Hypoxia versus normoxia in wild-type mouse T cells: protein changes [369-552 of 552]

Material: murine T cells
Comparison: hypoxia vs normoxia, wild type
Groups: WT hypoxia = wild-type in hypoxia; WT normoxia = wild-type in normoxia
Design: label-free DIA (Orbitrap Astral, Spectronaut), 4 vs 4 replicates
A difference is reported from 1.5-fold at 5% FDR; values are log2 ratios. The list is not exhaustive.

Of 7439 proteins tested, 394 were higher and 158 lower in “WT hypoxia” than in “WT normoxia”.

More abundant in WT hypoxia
{"Gene": "P4ha1", "Protein id": "Q60715", "Protein": "Prolyl 4-hydroxylase subunit alpha-1", "Log2 ratio": "+0.9"}
{"Gene": "Bpnt2", "Protein id": "Q80V26", "Protein": "Golgi-resident adenosine 3',5'-bisphosphate 3'-phosphatase", "Log2 ratio": "+0.9"}
{"Gene": "Hs2st1", "Protein id": "Q8R3H7", "Protein": "Heparan sulfate 2-O-sulfotransferase 1", "Log2 ratio": "+0.9"}
{"Gene": "Aurka", "Protein id": "P97477", "Protein": "Aurora kinase A", "Log2 ratio": "+0.9"}
{"Gene": "Sipa1l3", "Protein id": "G3X9J0", "Protein": "Signal-induced proliferation-associated 1-like protein 3", "Log2 ratio": "+0.9"}
{"Gene": "Galnt2", "Protein id": "Q6PB93", "Protein": "Polypeptide N-acetylgalactosaminyltransferase 2", "Log2 ratio": "+0.9"}
{"Gene": "Ncstn", "Protein id": "P57716", "Protein": "Nicastrin", "Log2 ratio": "+0.9"}
{"Gene": "Nckap1", "Protein id": "P28660", "Protein": "Nck-associated protein 1", "Log2 ratio": "+0.9"}
{"Gene": "Tmem87a", "Protein id": "Q8BXN9", "Protein": "Transmembrane protein 87A", "Log2 ratio": "+0.9"}
{"Gene": "Dnajc16", "Protein id": "Q80TN4", "Protein": "DnaJ homolog subfamily C member 16", "Log2 ratio": "+0.9"}
{"Gene": "Tapbpl", "Protein id": "Q8VD31", "Protein": "Tapasin-related protein", "Log2 ratio": "+0.9"}
{"Gene": "Arxes1/Arxes2", "Protein id": "C0HK79", "Protein": "Adipocyte-related X-chromosome expressed sequence 1", "Log2 ratio": "+0.9"}
{"Gene": "Neu3", "Protein id": "Q9JMH7", "Protein": "Sialidase-3", "Log2 ratio": "+0.9"}
{"Gene": "Lgals9", "Protein id": "O08573", "Protein": "Galectin-9", "Log2 ratio": "+0.9"}
{"Gene": "Gzme", "Protein id": "P08884", "Protein": "Granzyme E", "Log2 ratio": "+0.9"}
{"Gene": "Mboat7", "Protein id": "Q8CHK3", "Protein": "Membrane-bound acylglycerophosphatidylinositol O-acyltransferase MBOAT7", "Log2 ratio": "+0.9"}
{"Gene": "Ncf1", "Protein id": "Q09014", "Protein": "Neutrophil cytosol factor 1", "Log2 ratio": "+0.9"}
{"Gene": "Gsn", "Protein id": "P13020", "Protein": "Gelsolin", "Log2 ratio": "+0.9"}
{"Gene": "Flywch1", "Protein id": "Q8CI03", "Protein": "FLYWCH-type zinc finger-containing protein 1", "Log2 ratio": "+0.9"}
{"Gene": "Bet1l", "Protein id": "O35153", "Protein": "BET1-like protein", "Log2 ratio": "+0.9"}
{"Gene": "Ptprj", "Protein id": "Q64455", "Protein": "Receptor-type tyrosine-protein phosphatase eta", "Log2 ratio": "+0.9"}
{"Gene": "Scarb2", "Protein id": "O35114", "Protein": "Lysosome membrane protein 2", "Log2 ratio": "+0.8"}
{"Gene": "Nceh1", "Protein id": "Q8BLF1", "Protein": "Neutral cholesterol ester hydrolase 1", "Log2 ratio": "+0.8"}
{"Gene": "Plod2", "Protein id": "Q9R0B9", "Protein": "Procollagen-lysine,2-oxoglutarate 5-dioxygenase 2", "Log2 ratio": "+0.8"}
{"Gene": "Ftl1", "Protein id": "P29391", "Protein": "Ferritin light chain 1", "Log2 ratio": "+0.8"}
{"Gene": "Tef", "Protein id": "Q9JLC6", "Protein": "Thyrotroph embryonic factor", "Log2 ratio": "+0.8"}
{"Gene": "Dnajc10", "Protein id": "Q9DC23", "Protein": "DnaJ homolog subfamily C member 10", "Log2 ratio": "+0.8"}
{"Gene": "Prc1", "Protein id": "Q99K43", "Protein": "Protein regulator of cytokinesis 1", "Log2 ratio": "+0.8"}
{"Gene": "Tnfaip3", "Protein id": "Q60769", "Protein": "Tumor necrosis factor alpha-induced protein 3", "Log2 ratio": "+0.8"}
{"Gene": "Lmf1", "Protein id": "Q3U3R4", "Protein": "Lipase maturation factor 1", "Log2 ratio": "+0.8"}
{"Gene": "Galnt3", "Protein id": "P70419", "Protein": "Polypeptide N-acetylgalactosaminyltransferase 3", "Log2 ratio": "+0.8"}
{"Gene": "Slc35e1", "Protein id": "Q8CD26", "Protein": "Solute carrier family 35 member E1", "Log2 ratio": "+0.8"}
{"Gene": "Agpat4", "Protein id": "Q8K4X7", "Protein": "1-acyl-sn-glycerol-3-phosphate acyltransferase delta", "Log2 ratio": "+0.8"}
{"Gene": "Dcakd", "Protein id": "Q8BHC4", "Protein": "Dephospho-CoA kinase domain-containing protein", "Log2 ratio": "+0.8"}
{"Gene": "Gosr1", "Protein id": "O88630", "Protein": "Golgi SNAP receptor complex member 1", "Log2 ratio": "+0.8"}
{"Gene": "Tmem106b", "Protein id": "Q80X71", "Protein": "Transmembrane protein 106B", "Log2 ratio": "+0.8"}
{"Gene": "Tor1aip2", "Protein id": "Q8BYU6", "Protein": "Torsin-1A-interacting protein 2", "Log2 ratio": "+0.8"}
{"Gene": "Cdca2", "Protein id": "Q14B71", "Protein": "Cell division cycle-associated protein 2", "Log2 ratio": "+0.8"}
{"Gene": "Gng12", "Protein id": "Q9DAS9", "Protein": "Guanine nucleotide-binding protein G(I)/G(S)/G(O) subunit gamma-12", "Log2 ratio": "+0.8"}
{"Gene": "Vamp7", "Protein id": "P70280", "Protein": "Vesicle-associated membrane protein 7", "Log2 ratio": "+0.8"}
{"Gene": "Man1b1", "Protein id": "A2AJ15", "Protein": "Endoplasmic reticulum mannosyl-oligosaccharide 1,2-alpha-mannosidase", "Log2 ratio": "+0.8"}
{"Gene": "Glb1", "Protein id": "P23780", "Protein": "Beta-galactosidase", "Log2 ratio": "+0.8"}
{"Gene": "Selenos", "Protein id": "Q9BCZ4", "Protein": "Selenoprotein S", "Log2 ratio": "+0.8"}
{"Gene": "Erlin1", "Protein id": "Q91X78", "Protein": "Erlin-1", "Log2 ratio": "+0.8"}
{"Gene": "Alg11", "Protein id": "Q3TZM9", "Protein": "GDP-Man:Man(3)GlcNAc(2)-PP-Dol alpha-1,2-mannosyltransferase", "Log2 ratio": "+0.8"}
{"Gene": "Ormdl1", "Protein id": "Q921I0", "Protein": "ORM1-like protein 1", "Log2 ratio": "+0.8"}
{"Gene": "Vti1b", "Protein id": "O88384", "Protein": "Vesicle transport through interaction with t-SNAREs homolog 1B", "Log2 ratio": "+0.8"}
{"Gene": "Lman2", "Protein id": "Q9DBH5", "Protein": "Vesicular integral-membrane protein VIP36", "Log2 ratio": "+0.8"}
{"Gene": "Tm7sf3", "Protein id": "Q9CRG1", "Protein": "Transmembrane 7 superfamily member 3", "Log2 ratio": "+0.8"}
{"Gene": "Pag1", "Protein id": "Q3U1F9", "Protein": "Phosphoprotein associated with glycosphingolipid-enriched microdomains 1", "Log2 ratio": "+0.8"}
{"Gene": "Rab27a", "Protein id": "Q9ERI2", "Protein": "Ras-related protein Rab-27A", "Log2 ratio": "+0.8"}
{"Gene": "Cyb5r3", "Protein id": "Q9DCN2", "Protein": "NADH-cytochrome b5 reductase 3", "Log2 ratio": "+0.8"}
{"Gene": "Clcc1", "Protein id": "Q99LI2", "Protein": "Chloride channel CLIC-like protein 1", "Log2 ratio": "+0.8"}
{"Gene": "Dapk2", "Protein id": "Q8VDF3", "Protein": "Death-associated protein kinase 2", "Log2 ratio": "+0.8"}
{"Gene": "Abcd3", "Protein id": "P55096", "Protein": "ATP-binding cassette sub-family D member 3", "Log2 ratio": "+0.8"}
{"Gene": "Lactb", "Protein id": "Q9EP89", "Protein": "Serine beta-lactamase-like protein LACTB, mitochondrial", "Log2 ratio": "+0.8"}
{"Gene": "Pcyox1", "Protein id": "Q9CQF9", "Protein": "Prenylcysteine oxidase 1", "Log2 ratio": "+0.8"}
{"Gene": "Ergic3", "Protein id": "Q9CQE7", "Protein": "Endoplasmic reticulum-Golgi intermediate compartment protein 3", "Log2 ratio": "+0.8"}
{"Gene": "Trim59", "Protein id": "Q922Y2", "Protein": "Tripartite motif-containing protein 59", "Log2 ratio": "+0.8"}
{"Gene": "Tpx2", "Protein id": "A2APB8", "Protein": "Targeting protein for Xklp2", "Log2 ratio": "+0.8"}
{"Gene": "Tm9sf3", "Protein id": "Q9ET30", "Protein": "Transmembrane 9 superfamily member 3", "Log2 ratio": "+0.8"}
{"Gene": "Cpeb4", "Protein id": "Q7TN98", "Protein": "Cytoplasmic polyadenylation element-binding protein 4", "Log2 ratio": "+0.8"}
{"Gene": "Ormdl2", "Protein id": "Q9CQZ0", "Protein": "ORM1-like protein 2", "Log2 ratio": "+0.8"}
{"Gene": "Tmem43", "Protein id": "Q9DBS1", "Protein": "Transmembrane protein 43", "Log2 ratio": "+0.8"}
{"Gene": "Ermp1", "Protein id": "Q3UVK0", "Protein": "Endoplasmic reticulum metallopeptidase 1", "Log2 ratio": "+0.8"}
{"Gene": "Lpgat1", "Protein id": "Q91YX5", "Protein": "Acyl-CoA:lysophosphatidylglycerol acyltransferase 1", "Log2 ratio": "+0.8"}
{"Gene": "Ect2", "Protein id": "Q07139", "Protein": "Protein ECT2", "Log2 ratio": "+0.8"}
{"Gene": "Cisd2", "Protein id": "Q9CQB5", "Protein": "CDGSH iron-sulfur domain-containing protein 2", "Log2 ratio": "+0.8"}
{"Gene": "Acsl1", "Protein id": "P41216", "Protein": "Long-chain-fatty-acid--CoA ligase 1", "Log2 ratio": "+0.8"}
{"Gene": "Abhd12", "Protein id": "Q99LR1", "Protein": "Lysophosphatidylserine lipase ABHD12", "Log2 ratio": "+0.8"}
{"Gene": "Stard7", "Protein id": "Q8R1R3", "Protein": "StAR-related lipid transfer protein 7, mitochondrial", "Log2 ratio": "+0.7"}
{"Gene": "Tm9sf1", "Protein id": "Q9DBU0", "Protein": "Transmembrane 9 superfamily member 1", "Log2 ratio": "+0.7"}
{"Gene": "Slc35b2", "Protein id": "Q91ZN5", "Protein": "Adenosine 3'-phospho 5'-phosphosulfate transporter 1", "Log2 ratio": "+0.7"}
{"Gene": "Cept1", "Protein id": "Q8BGS7", "Protein": "Choline/ethanolaminephosphotransferase 1", "Log2 ratio": "+0.7"}
{"Gene": "Tmem11", "Protein id": "Q8BK08", "Protein": "Transmembrane protein 11, mitochondrial", "Log2 ratio": "+0.7"}
{"Gene": "Znf639", "Protein id": "Q99KZ6", "Protein": "Zinc finger protein 639", "Log2 ratio": "+0.7"}
{"Gene": "Gramd1a", "Protein id": "Q8VEF1", "Protein": "Protein Aster-A", "Log2 ratio": "+0.7"}
{"Gene": "Farp1", "Protein id": "F8VPU2", "Protein": "FERM, ARHGEF and pleckstrin domain-containing protein 1", "Log2 ratio": "+0.7"}
{"Gene": "Tmem19", "Protein id": "Q91W52", "Protein": "Transmembrane protein 19", "Log2 ratio": "+0.7"}
{"Gene": "Slc66a3", "Protein id": "Q8C6U2", "Protein": "Solute carrier family 66 member 3", "Log2 ratio": "+0.7"}
{"Gene": "Aspm", "Protein id": "Q8CJ27", "Protein": "Abnormal spindle-like microcephaly-associated protein homolog", "Log2 ratio": "+0.7"}
{"Gene": "Slc30a5", "Protein id": "Q8R4H9", "Protein": "Proton-coupled zinc antiporter SLC30A5", "Log2 ratio": "+0.7"}
{"Gene": "Gramd4", "Protein id": "Q8CB44", "Protein": "GRAM domain-containing protein 4", "Log2 ratio": "+0.7"}
{"Gene": "Tmem245", "Protein id": "B1AZA5", "Protein": "Transmembrane protein 245", "Log2 ratio": "+0.7"}
{"Gene": "Gxylt1", "Protein id": "Q3UHH8", "Protein": "Glucoside xylosyltransferase 1", "Log2 ratio": "+0.7"}
{"Gene": "Thnsl2", "Protein id": "Q80W22", "Protein": "Threonine synthase-like 2", "Log2 ratio": "+0.7"}
{"Gene": "Tnik", "Protein id": "P83510", "Protein": "Traf2 and NCK-interacting protein kinase", "Log2 ratio": "+0.7"}
{"Gene": "Ldhb", "Protein id": "P16125", "Protein": "L-lactate dehydrogenase B chain", "Log2 ratio": "+0.7"}
{"Gene": "Arhgap11a", "Protein id": "Q80Y19", "Protein": "Rho GTPase-activating protein 11A", "Log2 ratio": "+0.7"}
{"Gene": "Chst12", "Protein id": "Q99LL3", "Protein": "Carbohydrate sulfotransferase 12", "Log2 ratio": "+0.7"}
{"Gene": "Parp16", "Protein id": "Q7TMM8", "Protein": "Protein mono-ADP-ribosyltransferase PARP16", "Log2 ratio": "+0.7"}
{"Gene": "Kif18b", "Protein id": "Q6PFD6", "Protein": "Kinesin-like protein KIF18B", "Log2 ratio": "+0.7"}
{"Gene": "Erlin2", "Protein id": "Q8BFZ9", "Protein": "Erlin-2", "Log2 ratio": "+0.7"}
{"Gene": "Dpp4", "Protein id": "P28843", "Protein": "Dipeptidyl peptidase 4", "Log2 ratio": "+0.7"}
{"Gene": "Net1", "Protein id": "Q9Z206", "Protein": "Neuroepithelial cell-transforming gene 1 protein", "Log2 ratio": "+0.7"}
{"Gene": "St6gal1", "Protein id": "Q64685", "Protein": "Beta-galactoside alpha-2,6-sialyltransferase 1", "Log2 ratio": "+0.7"}
{"Gene": "H2-Q7", "Protein id": "P14429", "Protein": "H-2 class I histocompatibility antigen, Q7 alpha chain", "Log2 ratio": "+0.7"}
{"Gene": "Clptm1l", "Protein id": "Q8BXA5", "Protein": "Lipid scramblase CLPTM1L", "Log2 ratio": "+0.7"}
{"Gene": "Il2ra", "Protein id": "P01590", "Protein": "Interleukin-2 receptor subunit alpha", "Log2 ratio": "+0.7"}
{"Gene": "Itm2b", "Protein id": "O89051", "Protein": "Integral membrane protein 2B", "Log2 ratio": "+0.7"}
{"Gene": "Ckap2l", "Protein id": "Q7TS74", "Protein": "Cytoskeleton-associated protein 2-like", "Log2 ratio": "+0.7"}
{"Gene": "Stt3a", "Protein id": "P46978", "Protein": "Dolichyl-diphosphooligosaccharide--protein glycosyltransferase subunit STT3A", "Log2 ratio": "+0.7"}
{"Gene": "Nefh", "Protein id": "P19246", "Protein": "Neurofilament heavy polypeptide", "Log2 ratio": "+0.7"}
{"Gene": "Cenpe", "Protein id": "Q6RT24", "Protein": "Centromere-associated protein E", "Log2 ratio": "+0.7"}
{"Gene": "Bcl2l1", "Protein id": "Q64373", "Protein": "Bcl-2-like protein 1", "Log2 ratio": "+0.7"}
{"Gene": "Ei24", "Protein id": "Q61070", "Protein": "Etoposide-induced protein 2.4", "Log2 ratio": "+0.7"}
{"Gene": "Mbnl2", "Protein id": "Q8C181", "Protein": "Muscleblind-like protein 2", "Log2 ratio": "+0.7"}
{"Gene": "Pygl", "Protein id": "Q9ET01", "Protein": "Glycogen phosphorylase, liver form", "Log2 ratio": "+0.7"}
{"Gene": "Hexa", "Protein id": "P29416", "Protein": "Beta-hexosaminidase subunit alpha", "Log2 ratio": "+0.7"}
{"Gene": "Sun1", "Protein id": "Q9D666", "Protein": "SUN domain-containing protein 1", "Log2 ratio": "+0.7"}
{"Gene": "Emc3", "Protein id": "Q99KI3", "Protein": "ER membrane protein complex subunit 3", "Log2 ratio": "+0.7"}
{"Gene": "Ptges2", "Protein id": "Q8BWM0", "Protein": "Prostaglandin E synthase 2", "Log2 ratio": "+0.7"}
{"Gene": "Cybc1", "Protein id": "Q3TYS2", "Protein": "Cytochrome b-245 chaperone 1", "Log2 ratio": "+0.7"}
{"Gene": "Cdc20", "Protein id": "Q9JJ66", "Protein": "Cell division cycle protein 20 homolog", "Log2 ratio": "+0.7"}
{"Gene": "Spats2", "Protein id": "Q8K1N4", "Protein": "Spermatogenesis-associated serine-rich protein 2", "Log2 ratio": "+0.7"}
{"Gene": "Kdm5b", "Protein id": "Q80Y84", "Protein": "Lysine-specific demethylase 5B", "Log2 ratio": "+0.7"}
{"Gene": "Hgsnat", "Protein id": "Q3UDW8", "Protein": "Heparan-alpha-glucosaminide N-acetyltransferase", "Log2 ratio": "+0.7"}
{"Gene": "Slc27a1", "Protein id": "Q60714", "Protein": "Long-chain fatty acid transport protein 1", "Log2 ratio": "+0.7"}
{"Gene": "Tbl2", "Protein id": "Q9R099", "Protein": "Transducin beta-like protein 2", "Log2 ratio": "+0.7"}
{"Gene": "Slc38a10", "Protein id": "Q5I012", "Protein": "Solute carrier family 38 member 10", "Log2 ratio": "+0.7"}
{"Gene": "Lamtor1", "Protein id": "Q9CQ22", "Protein": "Ragulator complex protein LAMTOR1", "Log2 ratio": "+0.7"}
{"Gene": "Tex264", "Protein id": "E9Q137", "Protein": "Testis-expressed protein 264 homolog", "Log2 ratio": "+0.7"}
{"Gene": "Pnpla7", "Protein id": "A2AJ88", "Protein": "Patatin-like phospholipase domain-containing protein 7", "Log2 ratio": "+0.7"}
{"Gene": "Skap2", "Protein id": "Q3UND0", "Protein": "Src kinase-associated phosphoprotein 2", "Log2 ratio": "+0.7"}
{"Gene": "Tmem147", "Protein id": "Q9CQG6", "Protein": "BOS complex subunit TMEM147", "Log2 ratio": "+0.7"}
{"Gene": "Hexb", "Protein id": "P20060", "Protein": "Beta-hexosaminidase subunit beta", "Log2 ratio": "+0.7"}
{"Gene": "Cd3e", "Protein id": "P22646", "Protein": "T-cell surface glycoprotein CD3 epsilon chain", "Log2 ratio": "+0.7"}
{"Gene": "H6pd", "Protein id": "Q8CFX1", "Protein": "GDH/6PGL endoplasmic bifunctional protein", "Log2 ratio": "+0.7"}
{"Gene": "Dock5", "Protein id": "B2RY04", "Protein": "Dedicator of cytokinesis protein 5", "Log2 ratio": "+0.7"}
{"Gene": "Apmap", "Protein id": "Q9D7N9", "Protein": "Adipocyte plasma membrane-associated protein", "Log2 ratio": "+0.7"}
{"Gene": "Tnfrsf9", "Protein id": "P20334", "Protein": "Tumor necrosis factor receptor superfamily member 9", "Log2 ratio": "+0.7"}
{"Gene": "Tapt1", "Protein id": "Q4VBD2", "Protein": "Transmembrane anterior posterior transformation protein 1", "Log2 ratio": "+0.7"}
{"Gene": "Cenpl", "Protein id": "Q3U3S3", "Protein": "Centromere protein L", "Log2 ratio": "+0.6"}
{"Gene": "Pex13", "Protein id": "Q9D0K1", "Protein": "Peroxisomal membrane protein PEX13", "Log2 ratio": "+0.6"}
{"Gene": "Kif18a", "Protein id": "Q91WD7", "Protein": "Kinesin-like protein KIF18A", "Log2 ratio": "+0.6"}
{"Gene": "Cyp2s1", "Protein id": "Q9DBX6", "Protein": "Cytochrome P450 2S1", "Log2 ratio": "+0.6"}
{"Gene": "Smtnl2", "Protein id": "Q8CI12", "Protein": "Smoothelin-like protein 2", "Log2 ratio": "+0.6"}
{"Gene": "Rnf169", "Protein id": "E9Q7F2", "Protein": "E3 ubiquitin-protein ligase RNF169", "Log2 ratio": "+0.6"}
{"Gene": "Niban1", "Protein id": "Q3UW53", "Protein": "Protein Niban 1", "Log2 ratio": "+0.6"}
{"Gene": "Clptm1", "Protein id": "Q8VBZ3", "Protein": "Putative lipid scramblase CLPTM1", "Log2 ratio": "+0.6"}
{"Gene": "Spdl1", "Protein id": "Q923A2", "Protein": "Protein Spindly", "Log2 ratio": "+0.6"}
{"Gene": "Emc7", "Protein id": "Q9EP72", "Protein": "Endoplasmic reticulum membrane protein complex subunit 7", "Log2 ratio": "+0.6"}
{"Gene": "Spag5", "Protein id": "Q7TME2", "Protein": "Sperm-associated antigen 5", "Log2 ratio": "+0.6"}
{"Gene": "Kifc1", "Protein id": "Q9QWT9", "Protein": "Kinesin-like protein KIFC1", "Log2 ratio": "+0.6"}
{"Gene": "Adpgk", "Protein id": "Q8VDL4", "Protein": "ADP-dependent glucokinase", "Log2 ratio": "+0.6"}
{"Gene": "Tram1", "Protein id": "Q91V04", "Protein": "Translocating chain-associated membrane protein 1", "Log2 ratio": "+0.6"}
{"Gene": "Emc4", "Protein id": "Q9CZX9", "Protein": "ER membrane protein complex subunit 4", "Log2 ratio": "+0.6"}
{"Gene": "Dock10", "Protein id": "Q8BZN6", "Protein": "Dedicator of cytokinesis protein 10", "Log2 ratio": "+0.6"}
{"Gene": "Anln", "Protein id": "Q8K298", "Protein": "Anillin", "Log2 ratio": "+0.6"}
{"Gene": "Gfod1", "Protein id": "Q3UHD2", "Protein": "Glucose-fructose oxidoreductase domain-containing protein 1", "Log2 ratio": "+0.6"}
{"Gene": "Sdf2", "Protein id": "Q9DCT5", "Protein": "Stromal cell-derived factor 2", "Log2 ratio": "+0.6"}
{"Gene": "Acp6", "Protein id": "Q8BP40", "Protein": "Lysophosphatidic acid phosphatase type 6", "Log2 ratio": "+0.6"}
{"Gene": "Hm13", "Protein id": "Q9D8V0", "Protein": "Signal peptide peptidase", "Log2 ratio": "+0.6"}
{"Gene": "Scamp4", "Protein id": "Q9JKV5", "Protein": "Secretory carrier-associated membrane protein 4", "Log2 ratio": "+0.6"}
{"Gene": "Ccnb1", "Protein id": "P24860", "Protein": "G2/mitotic-specific cyclin-B1", "Log2 ratio": "+0.6"}
{"Gene": "Galnt12", "Protein id": "Q8BGT9", "Protein": "Polypeptide N-acetylgalactosaminyltransferase 12", "Log2 ratio": "+0.6"}
{"Gene": "Myo6", "Protein id": "Q64331", "Protein": "Unconventional myosin-VI", "Log2 ratio": "+0.6"}
{"Gene": "Rab27b", "Protein id": "Q99P58", "Protein": "Ras-related protein Rab-27B", "Log2 ratio": "+0.6"}
{"Gene": "B4galt7", "Protein id": "Q8R087", "Protein": "Beta-1,4-galactosyltransferase 7", "Log2 ratio": "+0.6"}
{"Gene": "Man2a2", "Protein id": "Q8BRK9", "Protein": "Alpha-mannosidase 2x", "Log2 ratio": "+0.6"}
{"Gene": "Slc27a4", "Protein id": "Q91VE0", "Protein": "Long-chain fatty acid transport protein 4", "Log2 ratio": "+0.6"}
{"Gene": "Bcl2l11", "Protein id": "O54918", "Protein": "Bcl-2-like protein 11", "Log2 ratio": "+0.6"}
{"Gene": "Lmf2", "Protein id": "Q8C3X8", "Protein": "Lipase maturation factor 2", "Log2 ratio": "+0.6"}
{"Gene": "Aldh3a2", "Protein id": "P47740", "Protein": "Aldehyde dehydrogenase family 3 member A2", "Log2 ratio": "+0.6"}
{"Gene": "Traf7", "Protein id": "Q922B6", "Protein": "E3 ubiquitin-protein ligase TRAF7", "Log2 ratio": "+0.6"}
{"Gene": "Hacd3", "Protein id": "Q8K2C9", "Protein": "Very-long-chain (3R)-3-hydroxyacyl-CoA dehydratase 3", "Log2 ratio": "+0.6"}
{"Gene": "Clpb", "Protein id": "Q60649", "Protein": "Mitochondrial disaggregase", "Log2 ratio": "+0.6"}
{"Gene": "Kdm4b", "Protein id": "Q91VY5", "Protein": "Lysine-specific demethylase 4B", "Log2 ratio": "+0.6"}
{"Gene": "Akr1b8", "Protein id": "P45377", "Protein": "Aldose reductase-related protein 2", "Log2 ratio": "+0.6"}
{"Gene": "Rer1", "Protein id": "Q9CQU3", "Protein": "Protein RER1", "Log2 ratio": "+0.6"}
{"Gene": "Chchd6", "Protein id": "Q91VN4", "Protein": "MICOS complex subunit Mic25", "Log2 ratio": "+0.6"}
{"Gene": "Mpdu1", "Protein id": "Q9R0Q9", "Protein": "Mannose-P-dolichol utilization defect 1 protein", "Log2 ratio": "+0.6"}
{"Gene": "Stim2", "Protein id": "P83093", "Protein": "Stromal interaction molecule 2", "Log2 ratio": "+0.6"}
{"Gene": "Ccnb2", "Protein id": "P30276", "Protein": "G2/mitotic-specific cyclin-B2", "Log2 ratio": "+0.6"}
{"Gene": "Soat1", "Protein id": "Q61263", "Protein": "Sterol O-acyltransferase 1", "Log2 ratio": "+0.6"}
{"Gene": "Emc1", "Protein id": "Q8C7X2", "Protein": "ER membrane protein complex subunit 1", "Log2 ratio": "+0.6"}
{"Gene": "Rab18", "Protein id": "P35293", "Protein": "Ras-related protein Rab-18", "Log2 ratio": "+0.6"}
{"Gene": "Atp6v0d1", "Protein id": "P51863", "Protein": "V-type proton ATPase subunit d 1", "Log2 ratio": "+0.6"}
{"Gene": "Sel1l", "Protein id": "Q9Z2G6", "Protein": "Protein sel-1 homolog 1", "Log2 ratio": "+0.6"}
{"Gene": "Ergic1", "Protein id": "Q9DC16", "Protein": "Endoplasmic reticulum-Golgi intermediate compartment protein 1", "Log2 ratio": "+0.6"}
{"Gene": "Akr1b7", "Protein id": "P21300", "Protein": "Aldo-keto reductase family 1 member B7", "Log2 ratio": "+0.6"}
{"Gene": "Ctnna1", "Protein id": "P26231", "Protein": "Catenin alpha-1", "Log2 ratio": "+0.6"}
{"Gene": "Map4k4", "Protein id": "P97820", "Protein": "Mitogen-activated protein kinase kinase kinase kinase 4", "Log2 ratio": "+0.6"}
{"Gene": "Smpd1", "Protein id": "Q04519", "Protein": "Sphingomyelin phosphodiesterase", "Log2 ratio": "+0.6"}